Bile acid composition of gallbladder bile from control mice on a choline-deficient high-fat diet

Gallbladder bile was collected from control mice carrying floxed but intact Tcf7l2 alleles after eight weeks on a choline-deficient, amino acid-defined high-fat diet, which induces steatohepatitis and fibrosis. Individual bile acids were quantified by targeted LC-MS/MS against standard curves. Mice conjugate bile acids mainly with taurine and make muricholic acids from chenodeoxycholic acid, so their bile acid pool differs markedly from the human one.

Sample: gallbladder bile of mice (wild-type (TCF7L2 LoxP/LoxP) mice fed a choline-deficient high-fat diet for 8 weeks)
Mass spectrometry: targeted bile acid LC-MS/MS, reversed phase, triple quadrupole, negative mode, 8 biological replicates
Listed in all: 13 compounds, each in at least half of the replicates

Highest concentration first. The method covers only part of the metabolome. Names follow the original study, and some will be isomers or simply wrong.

| name | detected in |
| --- | --- |
| Tauro-beta-muricholic acid | 8/8 |
| Taurocholic acid | 8/8 |
| Tauro-omega-muricholic acid | 8/8 |
| Tauro-alpha-muricholic acid | 8/8 |
| beta-Muricholic acid | 8/8 |
| Cholic acid | 8/8 |
| Tauroursodeoxycholic acid | 8/8 |
| Taurochenodeoxycholic acid | 8/8 |
| Taurodeoxycholic acid | 8/8 |
| omega-Muricholic acid | 8/8 |
| Taurohyodeoxycholic acid | 7/8 |
| alpha-Muricholic acid | 8/8 |
| Taurolithocholic acid | 8/8 |

Tauro-beta-muricholic acid and taurocholic acid together account for about nine tenths of the measured pool, as expected for mouse bile. Unconjugated bile acids and secondary bile acids such as taurodeoxycholic and taurolithocholic acid are minor components.